== Group XIIB secretory phospholipase A2-like protein (Pla2g12b) in Mus musculus [Q99P27] ==

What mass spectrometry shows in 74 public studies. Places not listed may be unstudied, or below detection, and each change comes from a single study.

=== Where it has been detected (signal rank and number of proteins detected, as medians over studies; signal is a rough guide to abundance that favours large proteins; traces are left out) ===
- primary hepatocytes; #1000 of 4900 (2 studies, 810 to 1200)
- hepatocytes; #1200 of 5300 (4 studies, 650 to 3000)
- liver; #1800 of 5200 (62 studies, middle half 1500 to 2600)
- jejunum; #2500 of 7600 (2 studies, 2000 to 2900)
- intestine; #2700 of 7800 (2 studies, 2000 to 3500)
- small intestine epithelium; #2400 of 4900 (1 study)
- small intestine; #2700 of 6000 (2 studies, 2500 to 2800)
- kidney; #6400 of 11000 (1 study)
- brain; #7400 of 11000 (1 study)

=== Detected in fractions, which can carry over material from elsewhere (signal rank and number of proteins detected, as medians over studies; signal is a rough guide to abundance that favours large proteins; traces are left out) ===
- blood serum, VLDL; #260 of 960 (1 study)
- primary hepatocytes, culture medium; #650 of 2900 (1 study)
- liver, cytoplasm; #1400 of 6600 (1 study)

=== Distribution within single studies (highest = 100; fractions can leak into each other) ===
- liver 100, kidney 33, brain 23

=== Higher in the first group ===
- DEN-induced tumor vs saline-treated liver — mitochondria isolated from liver of adult C3H/HeJ mice — 2.1-fold (n=8)
- DEN-induced tumor vs nontumor tissue of DEN-treated mice — mitochondria isolated from liver of adult C3H/HeJ mice — 2.3-fold (n=9)
- Apc/Smad4 intestinal cancer cachexia vs wild-type littermates, males — liver of C57BL/6N-background mice — 1.3-fold (n=2)
- SEKI melanoma xenograft cachexia vs tumour-free controls, males — liver of BALB/c nude mice — 1.4-fold (n=2)

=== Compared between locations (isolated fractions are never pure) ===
- kidney vs liver, ZT4 — Mus musculus nuclear extract — quantified only in Liver ZT4 (n=3)
- kidney vs liver, ZT10 — Mus musculus nuclear extract — quantified only in Liver ZT10 (n=3)
- liver vs brain — Mus musculus — 4.3-fold higher (n=2)